Asparagine synthetase domain-containing protein 1 (ASNSD1) in Homo sapiens

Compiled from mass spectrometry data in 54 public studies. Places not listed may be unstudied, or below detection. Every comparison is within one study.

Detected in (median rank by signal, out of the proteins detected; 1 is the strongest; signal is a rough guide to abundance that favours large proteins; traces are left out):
• iPSC-derived neural stem cells (Homo sapiens with Zika virus) — rank 58 of 1500 (1 study)
• chorionic villi — rank 830 of 1500 (1 study)
• testis — rank 1100 of 2000 (1 study)
• iPSC-derived dopaminergic neurons — rank 2900 of 8800 (1 study)
• HEK293 Flp-In cells — rank 3800 of 8400 (1 study)
• K562 cells — rank 3500 of 7200 (2 studies, 3400 to 3700)
• cancer cell lines — rank 3700 of 7300 (1 study)
• MEL202 R625G-DEG cells — rank 3900 of 7900 (1 study)
• LM2 cells — rank 3800 of 7400 (1 study)
• PC-3 cells — rank 4000 of 6000 (2 studies, 2900 to 5100)
• HEK293T cells — rank 4500 of 7600 (9 studies, middle half 3800 to 4900)
• RKO cells — rank 4600 of 7400 (1 study)
• HEK293 cells — rank 5100 of 8400 (6 studies, 3700 to 7400)
• induced pluripotent stem cells — rank 5100 of 8100 (2 studies, 4200 to 5900)
• IMR-90 cells — rank 4900 of 7500 (1 study)
• embryoid bodies — rank 5600 of 9500 (1 study)
• embryonic stem cells — rank 5600 of 8900 (1 study)
• MCF7 cells — rank 5500 of 8400 (2 studies, 5100 to 5800)
• A549 cells — rank 5400 of 8200 (1 study)
• HepG2 cells — rank 5300 of 7800 (1 study)
• MM.1S cells — rank 5600 of 8300 (1 study)
• foreskin fibroblasts — rank 5900 of 8800 (1 study)
• T-REx-293 cells — rank 6000 of 8900 (1 study)
• HCT116 cells — rank 6300 of 9000 (1 study)
• Merkel cell carcinoma xenograft tumor (Homo sapiens with Mus musculus) — rank 7400 of 11000 (1 study)

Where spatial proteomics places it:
• cytosol, including cytoskeleton — HCC827 cells, NCI-H322 cells
• cytosol — HEK293 cells

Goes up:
• EBV infection (2 days) vs uninfected [primary B cells isolated from human peripheral blood and cultured]: 2-fold (n=3)
• EBV infection (4 days) vs uninfected [primary B cells isolated from human peripheral blood and cultured]: 2.3-fold (n=3)
• EBV infection (7 days) vs uninfected [primary B cells isolated from human peripheral blood and cultured]: 2.3-fold (n=3)
• day 14 of neuronal induction vs undifferentiated iPSCs [human iPSC-derived cells carrying doxycycline-inducible NGN2, cultured feeder-free]: 2.1-fold (n=3)
• day 18 vs day 0 of neuronal induction, 3D culture [human ReNcell neural stem cells differentiated into neurons]: 1.3-fold (n=2)
• 10 µM TBBPA vs DMSO (8 days) [in vitro differentiated human SGBS adipocytes]: 2.1-fold (n=4)
• 10 µM TCBPS vs DMSO (8 days) [in vitro differentiated human SGBS adipocytes]: 1.9-fold (n=4)
• 500 nM decitabine vs untreated [human SKOV3-IP1 ovarian cancer cells]: quantified only in decitabine (n=3)
• temozolomide for 21 days vs untreated [human U251 glioblastoma cells under continuous temozolomide treatment]: 1.6-fold (n=5)

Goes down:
• cortical organoids (IDMA medium) vs undifferentiated iPSCs [10-week cortical organoids differentiated from human induced pluripotent stem cells vs human induced pluripotent stem cells (UCLiOO017-A-1 line)]: quantified only in iPSC (n=3)
• hypoxia (1% O2, 1 week) vs normoxia (21% O2) [human HEK293 wild-type cells]: quantified only in Normoxia (n=3)
• DMAC1 knockout vs wild type [human HEK293T cells]: quantified only in wild type (n=3)
• replicative senescent vs proliferative, both ATP-supplemented [NP-40-insoluble fraction of human IMR90 lung fibroblasts]: 1.5-fold (n=4)
• Inflachromene (5 days) vs untreated [proliferative early-passage human IMR90 lung fibroblasts]: 1.5-fold (n=3)
• DMAG-17 (3 days) vs untreated [proliferative early-passage human IMR90 lung fibroblasts]: 1.9-fold (n=3)
• day 4 vs day 0 of neuronal differentiation [H9 human embryonic stem cells differentiating into induced neurons by NGN2 induction]: 1.5-fold (n=2)
• day 6 vs day 0 of neuronal differentiation [H9 human embryonic stem cells differentiating into induced neurons by NGN2 induction]: 1.6-fold (n=2)
• day 8 vs day 0 of neuronal differentiation [H9 human embryonic stem cells differentiating into induced neurons by NGN2 induction]: 1.6-fold (n=2)
• day 10 vs day 0 of neuronal differentiation [H9 human embryonic stem cells differentiating into induced neurons by NGN2 induction]: 1.5-fold (n=2); this study has 2 more such comparisons
• day 60 vs day 5 of maturation, wild type [human iPSC-derived cardiomyocytes]: 2.9-fold (n=3)
• day 7 of differentiation vs day 0 iPSCs [human Ff-I01 iPSCs differentiated into hepatocyte-like cells in 2D culture]: 1.8-fold (n=3)
• day 9 of differentiation vs day 0 iPSCs [human Ff-I01 iPSCs differentiated into hepatocyte-like cells in 2D culture]: 1.7-fold (n=3)
• day 11 of differentiation vs day 0 iPSCs [human Ff-I01 iPSCs differentiated into hepatocyte-like cells in 2D culture]: 2-fold (n=3)
• day 13 of differentiation vs day 0 iPSCs [human Ff-I01 iPSCs differentiated into hepatocyte-like cells in 2D culture]: 2-fold (n=3)
• day 17 of differentiation vs day 0 iPSCs [human Ff-I01 iPSCs differentiated into hepatocyte-like cells in 2D culture]: 2.6-fold (n=2)
• chronic BRAF-inhibitor resistant vs parental, both DMSO-treated [human K029A melanoma cells]: 1.8-fold (n=3)
• palbociclib (7 days) vs DMSO, in serum-containing medium [human MDA-MB-231 breast cancer cells]: 1.8-fold (n=2)
• RMC-7977 (168 h) vs DMSO [human PANC-1 pancreatic cancer cells]: 1.6-fold (n=3)
• 5 uM brequinar (24 h) vs DMSO [human PaTu-8988T pancreatic cancer cells]: 1.5-fold (n=3)

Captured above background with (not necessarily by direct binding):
• EGFP-MAST1 truncation mast168 pull-down vs EGFP alone [GFP-Trap pull-downs from human HEK293 cells overexpressing EGFP-tagged constructs]: 11-fold (n=3)

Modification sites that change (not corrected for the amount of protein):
• S396 phosphorylation (Q9NWL6): 30 min anti-IgM stimulation vs unstimulated, both with DMSO solvent [human BL-2 Burkitt lymphoma cells]: 1.6-fold lower (n=2)
• S396 phosphorylation (Q9NWL6): cisplatin for 24 h vs untreated, V5 control cells [human OVCAR5 ovarian cancer cells]: 2.2-fold lower (n=4)
• S608 phosphorylation (Q9NWL6): 30 min anti-IgM stimulation vs unstimulated, both with DMSO solvent [human BL-2 Burkitt lymphoma cells]: 2-fold higher (n=2)
• S636 phosphorylation (Q9NWL6): 10% serum (10 min) vs untreated [human BT-474 cells]: 6-fold lower (n=4)
• S636 phosphorylation (Q9NWL6): 10% serum (10 min) vs untreated [human cardiac myocytes (HCM) in culture]: 1.7-fold lower (n=4)
• S636 phosphorylation (Q9NWL6): 10% serum (10 min) vs untreated [human HepG2 cells]: 3.2-fold lower (n=4)